## Spindle assembly abnormal protein 6 homolog (SASS6), Gallus gallus

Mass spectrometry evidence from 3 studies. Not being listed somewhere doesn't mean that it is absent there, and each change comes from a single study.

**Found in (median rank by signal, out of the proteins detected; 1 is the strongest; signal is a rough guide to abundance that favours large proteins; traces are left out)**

* DT40 cells; no. 2600 of 6100 (1 study)

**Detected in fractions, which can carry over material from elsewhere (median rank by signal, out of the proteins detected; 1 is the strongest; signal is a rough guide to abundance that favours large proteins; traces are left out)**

* DT40 cells, chromatin; no. 750 of 4200 (1 study)

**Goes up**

* day 15 vs day 1 of chondrogenic culture — chondrogenic micromass cultures from chicken embryonic limb bud chondroprogenitor cells — 2.7x (n=3)
* day 6 vs day 1 of chondrogenic culture — chondrogenic micromass cultures from chicken embryonic limb bud chondroprogenitor cells — 2.3x (n=3)